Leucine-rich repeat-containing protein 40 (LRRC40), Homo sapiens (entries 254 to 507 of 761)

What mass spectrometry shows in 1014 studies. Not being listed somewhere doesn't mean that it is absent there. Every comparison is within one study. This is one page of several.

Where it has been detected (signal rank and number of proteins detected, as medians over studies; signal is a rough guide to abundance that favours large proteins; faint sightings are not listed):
neurons [#1700 of 5800 (1 study)]
iPSC-derived endothelial cells [#1900 of 6700 (1 study)]
HK-2 cells (Homo sapiens with Severe acute respiratory syndrome coronavirus 2) [#1500 of 4300 (1 study)]
left ventricle myocardium [#1200 of 2700 (1 study)]
RKO cells [#1700 of 5600 (8 studies, middle half 1500 to 1700)]
LS1034 cells [#2000 of 7900 (1 study)]
A549 cells (Homo sapiens with Simian adenovirus Y25 with Severe acute respiratory syndrome coronavirus 2) [#1800 of 6400 (1 study)]
SK-MEL-28 cells [#2400 of 11000 (1 study)]
MDA-MB-231-LM2 cells [#1700 of 5600 (1 study)]
CD8+ CAR-T cells [#1800 of 6400 (1 study)]
Kasumi-1 cells [#1500 of 4500 (3 studies, 1300 to 2600)]
glioblastoma cells [#1900 of 6800 (4 studies, 1500 to 2500)]
HMy2.C1R cells [#2000 of 7700 (1 study)]
AML cells [#1700 of 5700 (3 studies, 1300 to 1800)]
OVCAR-8 cells [#1800 of 6300 (2 studies, 1200 to 2500)]
K562 cells [#1800 of 6000 (22 studies, middle half 1500 to 2200)]
JJN-3 cells [#2200 of 8400 (1 study)]
gingival fibroblasts (Homo sapiens with Human alphaherpesvirus 1) [#1700 of 5200 (1 study)]
umbilical vein endothelial cells [#1800 of 5900 (3 studies, 1200 to 3100)]
pleura [#1800 of 5500 (1 study)]
prostate cancer cells [#2200 of 8400 (2 studies, 2100 to 2200)]
leukemic stem/progenitor cells [#2100 of 7800 (1 study)]
bladder cancer cell lines [#1700 of 4900 (1 study)]
perirhinal cortex [#1700 of 4900 (1 study)]
dermal fibroblasts [#1800 of 5800 (7 studies, 1300 to 2200)]
NCI-H23 cells [#1800 of 5400 (2 studies, 1200 to 2400)]
U-87 MG cells [#2100 of 7400 (3 studies, 2000 to 2100)]
OCI-AML3 cells [#1600 of 4300 (3 studies, 1300 to 1800)]
CHME3 cells [#1500 of 3800 (1 study)]
GSC456 glioblastoma stem cells [#2000 of 7000 (1 study)]
LS180 cells [#2500 of 11000 (1 study)]
coronary artery endothelial cells [#1700 of 4700 (3 studies, 1400 to 1900)]
CD34+ hematopoietic stem/progenitor cells [#2000 of 7000 (1 study)]
PC-3 cells [#2000 of 6600 (8 studies, middle half 1700 to 2300)]
Huh1 cells [#1900 of 5900 (2 studies, 1600 to 2100)]
cerebral cortex [#1800 of 5500 (4 studies, 1700 to 2700)]
premotor cortex [#1500 of 3700 (1 study)]
SK-N-BE(2) cells [#2000 of 6600 (2 studies, 1800 to 2200)]
right ventricle myocardium [#1300 of 2600 (1 study)]
iPSC-derived microglia [#2000 of 6700 (2 studies, 1700 to 2300)]
middle temporal gyrus [#1400 of 3200 (1 study)]
MUTZ-3 cells [#1600 of 4200 (1 study)]
HFFF-TERT fibroblasts (Homo sapiens with Human betaherpesvirus 5) [#2100 of 7000 (2 studies, 1500 to 2600)]
aortic smooth muscle cells [#1800 of 5300 (1 study)]
temporal cortex [#1700 of 4800 (2 studies, 1400 to 2000)]
LUHMES cells [#1700 of 4700 (2 studies)]
SCC13 cells [#1600 of 4400 (1 study)]
Merkel cell carcinoma xenograft tumor (Homo sapiens with Mus musculus) [#2600 of 11000 (1 study)]
H460 cells [#1700 of 4800 (2 studies, 1700 to 1800)]
myocardium [#1900 of 6000 (1 study)]
brainstem organoids [#1400 of 3000 (1 study)]
LOUCY cells [#1500 of 3600 (1 study)]
kidney tubulointerstitium [#2100 of 6800 (1 study)]
colon organoids [#1900 of 5400 (2 studies, 1600 to 2100)]
Panc-1 cells [#2100 of 6600 (5 studies, 850 to 2600)]
MM.1S cells [#1900 of 5900 (7 studies, 1300 to 2700)]
SW480 cells [#2200 of 7400 (6 studies, 1300 to 3000)]
kidney tubules [#1800 of 5000 (1 study)]
Ramos cells [#1700 of 4500 (5 studies, 1100 to 3300)]
pancreatic stellate cells [#1700 of 4200 (1 study)]
HPAC cells [#1600 of 4100 (2 studies, 1100 to 2200)]
ARPE-19 cells [#2100 of 6600 (2 studies, 1900 to 2200)]
MRC-5 cells [#1800 of 4700 (2 studies, 1200 to 2400)]
BLM cells [#2300 of 7700 (1 study)]
HT-1080 cells [#2100 of 6600 (4 studies, 2000 to 2900)]
A-498 cells [#2200 of 7400 (1 study)]
AGS cells [#1900 of 5300 (3 studies, 1800 to 1900)]
HFE145 cells [#1300 of 2400 (1 study)]
SEM cells [#2300 of 8100 (1 study)]
HFFF-TERT fibroblasts [#2100 of 6900 (2 studies, 2000 to 2300)]
bronchoalveolar lavage fluid [#1800 of 4600 (1 study)]
OCI-AML2 cells [#1900 of 5200 (2 studies, 1700 to 2100)]
A549 cells [#2100 of 6500 (24 studies, middle half 1700 to 2300)]
MV4-11 cells [#2100 of 6300 (6 studies, 1400 to 2700)]
skin organoid epidermis [#2200 of 7100 (1 study)]
TT cells [#2300 of 8100 (1 study)]
SK-N-SH cells (Homo sapiens with Severe acute respiratory syndrome coronavirus 2) [#1800 of 4600 (1 study)]
blood platelets [#1600 of 3700 (2 studies, 1400 to 1800)]
C1R cells [#1200 of 2200 (1 study)]
breast tumor [#1800 of 4600 (5 studies, 1300 to 3000)]
hepatocyte spheroids [#1500 of 3100 (2 studies, 1200 to 1800)]
SK-N-BE(2) cells (Homo sapiens with Human alphaherpesvirus 3) [#2000 of 5600 (1 study)]
HFFF-TERT fibroblasts (Homo sapiens with Vaccinia virus) [#2200 of 6900 (2 studies, 1900 to 2400)]
proximal tubular epithelial cells [#2100 of 6400 (1 study)]
colon goblet cells [#2200 of 6800 (1 study)]
iPSC-derived astrocytes [#2200 of 6800 (4 studies, 1800 to 2400)]
bone marrow mesenchymal stromal cells [#2000 of 5800 (1 study)]
MDA-MB-231 cells [#2000 of 5600 (24 studies, middle half 1500 to 2300)]
PNT1A cells [#1900 of 5300 (1 study)]
activated CD4+ T cells [#1500 of 3400 (1 study)]
EGI-1 cells [#2000 of 5800 (1 study)]
SK-BR-3 cells [#2000 of 5600 (3 studies, 1200 to 2200)]
dental pulp stem cells [#1700 of 4400 (1 study)]
BE(2)-C cells [#2300 of 7400 (1 study)]
U251 cells [#2200 of 6600 (2 studies, 1900 to 2400)]
A549-ACE2 cells (Homo sapiens with Severe acute respiratory syndrome coronavirus 2) [#2000 of 5700 (3 studies, 1200 to 3600)]
A549-ACE2 cells [#2000 of 5700 (3 studies, 1100 to 3500)]
luminal progenitor cells [#2000 of 5800 (1 study)]
organotypic epidermis [#2200 of 6700 (1 study)]
NCI-H929 cells [#2500 of 8500 (1 study)]
CD4+ T cells [#2300 of 7700 (2 studies, 1100 to 3600)]
substantia nigra [#1900 of 5000 (2 studies, 1800 to 2000)]
SeAx cells [#1600 of 3500 (1 study)]
sensorimotor cortex [#1500 of 3200 (1 study)]
dentate gyrus [#1900 of 4900 (1 study)]
heart left ventricle [#2000 of 5500 (3 studies, 1900 to 2100)]
Hep3B2.1-7 cells [#2200 of 6600 (1 study)]
urothelial cells [#2300 of 7500 (1 study)]
endothelial colony forming cells [#2500 of 8300 (1 study)]
aortic endothelial cells [#2100 of 6100 (2 studies, 1700 to 2500)]
pancreatic duct-like organoids [#2000 of 5200 (2 studies, 1500 to 2500)]
KARPAS-45 cells [#1600 of 3400 (1 study)]
SK-MEL-2 cells [#2200 of 6600 (1 study)]
LNCaP cells [#2200 of 6300 (5 studies, 1500 to 2700)]
1BR3-hTERT cells [#2400 of 7400 (1 study)]
A375 cells [#2100 of 6000 (12 studies, middle half 2000 to 2600)]
Calu-3 cells (Homo sapiens with Severe acute respiratory syndrome coronavirus 2) [#2400 of 7400 (4 studies, 1400 to 3000)]
LNCaP AI cells [#2300 of 6700 (1 study)]
N/TERT keratinocytes [#1900 of 4700 (1 study)]
IMR-32 cells [#1600 of 3200 (1 study)]
fibroblasts (Homo sapiens with human cytomegalovirus) [#2200 of 6600 (1 study)]
Jurkat cells [#2200 of 6500 (13 studies, middle half 1700 to 3000)]
PEER cells [#1600 of 3400 (1 study)]
synovial fibroblasts [#2200 of 6000 (1 study)]
THP-1 cells [#2200 of 5900 (12 studies, middle half 1500 to 2900)]
H4 neuroglioma cells [#1600 of 3500 (1 study)]
urothelial cells (Homo sapiens with BK polyomavirus) [#2400 of 7500 (1 study)]
ReN-derived astrocytes [#1400 of 2300 (1 study)]
trophoblast stem cells [#2000 of 5200 (2 studies, 1600 to 2500)]
NCI-H1975 cells [#2500 of 7900 (1 study)]
T cells [#1800 of 4000 (5 studies, 1100 to 2700)]
SUP-T1 cells [#1500 of 2700 (2 studies, 1400 to 1600)]
NB4 cells [#2200 of 6000 (1 study)]
skin [#2100 of 5200 (3 studies, 2000 to 3600)]
HLE-B3 cells [#1900 of 4600 (1 study)]
2102Ep cells [#1600 of 3200 (1 study)]
epidermis of skin equivalent [#1700 of 3700 (1 study)]
cultured cancer cells [#2600 of 8300 (1 study)]
pericytes [#2300 of 6500 (1 study)]
cardiac microtissue [#1600 of 3300 (1 study)]
UMRC-2 cells [#1400 of 2400 (1 study)]
WM239A cells [#2400 of 7200 (1 study)]
transplanted colon organoids [#2000 of 4700 (1 study)]
DU145 cells [#2300 of 6200 (2 studies, 2000 to 2500)]
H4 cells [#2100 of 5100 (1 study)]
skin fibroblasts [#1900 of 4100 (9 studies, middle half 1800 to 2200)]
KM12L4a cells [#2200 of 5600 (1 study)]
DLD-1 cells [#2000 of 4600 (7 studies, 1300 to 2200)]
22Rv1 cells [#2100 of 5100 (8 studies, middle half 1900 to 2300)]
hippocampus [#1900 of 4200 (3 studies, 1200 to 2100)]
HepG2 cells [#2400 of 6400 (18 studies, middle half 2100 to 2600)]
VL-17A cells [#2300 of 6100 (1 study)]
imBMEP-A cells [#1700 of 3500 (1 study)]
SK-N-BE(2)-C cells [#2000 of 4700 (1 study)]
ovarian tumor [#2500 of 7300 (3 studies, 2200 to 3100)]
limbal epithelial stem cells [#1900 of 4100 (1 study)]
induced regulatory T cells [#1700 of 3500 (1 study)]
skin tumor [#2400 of 6500 (1 study)]
CD4+ CAR-T cells [#2100 of 5100 (1 study)]
glioblastoma tumor [#1700 of 3100 (1 study)]
SiHa cells (Homo sapiens with Human papillomavirus type 16) [#1900 of 3900 (1 study)]
neuroepithelial stem cells [#1700 of 3200 (1 study)]
vertebra [#2300 of 5700 (1 study)]
cervical squamous cell carcinoma cells [#2400 of 6300 (1 study)]
cultured adipocytes [#2300 of 6000 (1 study)]
HBEC3-KT cells [#2000 of 4600 (1 study)]
LS174T cells [#2300 of 6000 (1 study)]
AsPC-1 cells [#1900 of 4000 (3 studies, 1700 to 2500)]
Caco-2 cells [#2500 of 6800 (3 studies, 2400 to 2900)]
peripheral blood leukocytes [#1900 of 4100 (1 study)]
granulosa cells [#2300 of 5700 (1 study)]
HCT-15 cells [#2300 of 5900 (2 studies, 300 to 4300)]
THP-1 macrophages [#2300 of 5500 (6 studies, 850 to 3100)]
MKL-1 cells (Homo sapiens with Merkel cell polyomavirus) [#1900 of 3900 (1 study)]
kidney cortex [#2400 of 6200 (1 study)]
KGN cells [#2000 of 4100 (3 studies, 1700 to 2000)]
OVCAR-3 cells [#2900 of 8700 (2 studies, 1500 to 4200)]
primary hepatocytes [#2300 of 5400 (2 studies, 2100 to 2400)]
JeKo-1 cells [#2300 of 5500 (1 study)]
T47D cells [#2300 of 5600 (5 studies, 1500 to 2800)]
OKF6/TERT1 cells [#2000 of 4100 (1 study)]
podocytes [#1700 of 2900 (1 study)]
CD4+CCR6+ T cells [#2200 of 5000 (1 study)]
exocrine pancreas parenchyma [#2400 of 5900 (1 study)]
LM3 cells [#2200 of 5300 (1 study)]
RERF-LC-KJ cells [#1800 of 3300 (1 study)]
HK-2 cells [#2100 of 4600 (2 studies, 1200 to 3000)]
pancreatic tumor [#2800 of 8200 (2 studies, 2700 to 3000)]
P12-ICHIKAWA cells [#1800 of 3300 (1 study)]
brain [#2200 of 5100 (3 studies, 1800 to 3200)]
myoblasts (Homo sapiens with Zika virus) [#1800 of 3300 (1 study)]
naive T cells [#2300 of 5400 (1 study)]
memory T cells [#2300 of 5500 (1 study)]
HD-MB03 cells [#2100 of 4300 (2 studies, 1700 to 2500)]
RPE1 cells [#1900 of 3800 (4 studies, 1400 to 3000)]
SK-OV-3 cells [#2200 of 4900 (2 studies, 1500 to 2900)]
MDA-MB-415 cells [#2000 of 4000 (1 study)]
keratinocytes [#2000 of 4200 (5 studies, 1700 to 2400)]
colorectal cancer organoids [#2500 of 6300 (2 studies, 2000 to 3000)]
A549 cells (Homo sapiens with Human adenovirus C serotype 5) [#2400 of 5600 (1 study)]
mammary epithelial and breast cancer cell lines [#2100 of 4300 (1 study)]
pancreas [#2500 of 6200 (3 studies, 2100 to 3100)]
MCF-7 cells [#2600 of 6700 (16 studies, middle half 2200 to 3000)]
HCT116 cells [#2500 of 6000 (23 studies, middle half 2200 to 2900)]
pericytes (Homo sapiens with Human immunodeficiency virus 1 with Severe acute respiratory syndrome coronavirus 2) [#2600 of 6500 (1 study)]
triple-negative breast cancer cells [#1500 of 2300 (1 study)]
CCRF-CEM cells [#1900 of 3600 (1 study)]
tumor [#2500 of 6200 (1 study)]
HMEC-1 cells [#1800 of 3300 (1 study)]
esophagus [#2500 of 5900 (2 studies, 2300 to 2700)]
olfactory bulb [#1700 of 2700 (1 study)]
A431 cells [#2900 of 7900 (3 studies, 1800 to 3700)]
low-grade serous ovarian carcinoma cell lines [#2400 of 5500 (1 study)]
MOLT-16 cells [#1900 of 3400 (1 study)]
RPTEC/TERT1 cells [#1900 of 3300 (2 studies, 1700 to 2100)]
SK-MEL-239 cells [#2200 of 4700 (1 study)]
HPNE cells [#2300 of 4900 (1 study)]
internal thoracic artery endothelial cells [#1800 of 3000 (1 study)]
skeletal muscle [#2200 of 4700 (3 studies, 84 to 2900)]
Caco-2 cells (Homo sapiens with Severe acute respiratory syndrome coronavirus 2) [#2300 of 5100 (4 studies, 1800 to 2500)]
pancreatic stroma [#2400 of 5300 (1 study)]
pericytes (Homo sapiens with Severe acute respiratory syndrome coronavirus 2) [#2700 of 6500 (1 study)]
chronic lymphocytic leukemia cells [#2000 of 3800 (3 studies, 1900 to 2900)]
right atrium [#2400 of 5200 (2 studies, 2100 to 2700)]
prostate cancer organoids [#2800 of 7100 (1 study)]
OV81.2 cells [#2800 of 7200 (1 study)]
iPSC-derived macrophages [#2400 of 5300 (3 studies, 1700 to 3700)]
stem cell-derived islets [#2300 of 4700 (1 study)]
interventricular septum [#2500 of 5400 (1 study)]
vertebra bone marrow [#2500 of 5400 (1 study)]
HFF-1 cells [#2400 of 5400 (3 studies, 2200 to 2800)]
NCI-H292 cells [#2600 of 6000 (1 study)]
myoblasts [#1900 of 3400 (1 study)]
fibroblasts [#2800 of 6800 (5 studies, 1800 to 3600)]
thoracic aorta [#2800 of 6800 (1 study)]
LN-229 cells [#1800 of 2900 (1 study)]
colorectal tumor [#2400 of 5100 (4 studies, 1800 to 2800)]
SU-DIPGXIII cells [#1700 of 2600 (1 study)]
Purkinje cells [#2000 of 3400 (1 study)]
A549 cells (Homo sapiens with Influenza A virus) [#2800 of 7100 (4 studies, 2200 to 3400)]
Calu-3 cells [#2900 of 7400 (2 studies, 2800 to 3000)]
A549 cells (Homo sapiens with Severe acute respiratory syndrome coronavirus 2) [#2600 of 6000 (2 studies, 2500 to 2800)]
infrarenal aorta [#1600 of 2300 (1 study)]
WaGa cells (Homo sapiens with Merkel cell polyomavirus) [#2200 of 4200 (1 study)]
peripheral blood leukemia cells [#2500 of 5600 (3 studies, 2000 to 2600)]
ALL-SIL cells [#2000 of 3300 (1 study)]
sperm [#2800 of 6800 (2 studies, 2800 to 2900)]
CuFi-5 cells [#2100 of 3700 (1 study)]
CD34+ bone marrow cells [#2200 of 4100 (1 study)]
frontal cortex [#2100 of 3900 (4 studies, 1500 to 2600)]
BT-20 cells [#2700 of 6000 (2 studies, 2500 to 2800)]
BT40 cells [#2300 of 4600 (1 study)]
microglia [#2900 of 7200 (1 study)]
RCC4 cells [#2700 of 6300 (1 study)]